Title: Polar metabolite changes in mouse MEL erythroleukemia cells after two days of folate restriction

Mouse erythroleukemia (MEL) cells grown in 100 nM folic acid for two days were compared with cells in 2,000 nM folic acid, and their polar metabolites were profiled by targeted HILIC LC-MS. Reduced folate limits one-carbon transfers, including serine-to-glycine conversion by SHMT, thymidylate synthesis and the two formyl-transfer steps of de novo purine synthesis.

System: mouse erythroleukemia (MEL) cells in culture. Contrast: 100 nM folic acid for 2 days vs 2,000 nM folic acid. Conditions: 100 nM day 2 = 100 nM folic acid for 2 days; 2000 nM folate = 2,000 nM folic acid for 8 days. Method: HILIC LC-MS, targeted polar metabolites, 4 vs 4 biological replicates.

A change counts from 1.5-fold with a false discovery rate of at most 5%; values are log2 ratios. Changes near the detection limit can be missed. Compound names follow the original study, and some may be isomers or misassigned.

Of 136 compounds tested, 21 were higher and 14 lower in “100 nM day 2” than in “2000 nM folate”.

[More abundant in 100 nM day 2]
name	log2 ratio	same direction in	q
Serine	+4.1	4/4	6e-09
NADPH	+2.7	4/4	0.0007
PRPP	+2.7	4/4	2e-07
Ribose 1-phosphate	+2.4	4/4	1e-08
AICAR	+2.4	4/4	4e-08
Cystathionine	+2.1	4/4	3e-08
Glycineamide ribonucleotide	+2.1	4/4	2e-07
Choline	+2.0	4/4	2e-07
Uracil	+1.9	4/4	1e-08
dUMP	+1.9	4/4	2e-06
Glucose	+1.7	4/4	2e-06
Phosphoethanolamine	+0.9	4/4	6e-05
IMP	+0.8	4/4	7e-06
Sorbitol	+0.8	4/4	0.003
Lysine	+0.8	4/4	1e-05
2-Oxoisovaleric acid	+0.7	4/4	6e-05
N-Acetylcysteine	+0.7	4/4	0.0009
dCTP	+0.7	4/4	0.03
Alanine	+0.7	4/4	2e-06
Creatine	+0.6	4/4	0.009
Hydroxyproline or 5-Aminolevulinic acid	+0.6	4/4	0.0002

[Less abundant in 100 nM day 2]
metabolite	log2 ratio	same direction in	q
CAR 3:0	-1.6	4/4	2e-05
N-Acetylglutamine	-1.5	4/4	2e-07
N-Acetylglutamic acid	-1.4	4/4	8e-07
Sedoheptulose 7-phosphate	-1.3	4/4	2e-07
Hypoxanthine	-1.2	4/4	6e-05
Argininosuccinic acid	-1.0	4/4	4e-05
N-Acetylmethionine	-0.9	4/4	0.0002
Quinolinic acid	-0.9	4/4	0.03
Guanine	-0.9	4/4	2e-05
Inosine	-0.9	4/4	0.0008
N-Acetylserine	-0.9	4/4	2e-05
AMP	-0.7	4/4	4e-05
2-Hydroxyglutaric acid	-0.7	4/4	0.002
Guanosine	-0.6	4/4	0.0005

Serine rises most sharply, as expected when SHMT lacks its tetrahydrofolate acceptor. The purine intermediates GAR and AICAR and the purine precursor PRPP also accumulate, while salvage-related purines such as hypoxanthine, inosine and guanine fall. This pattern fits a block in de novo purine synthesis at the folate-dependent steps.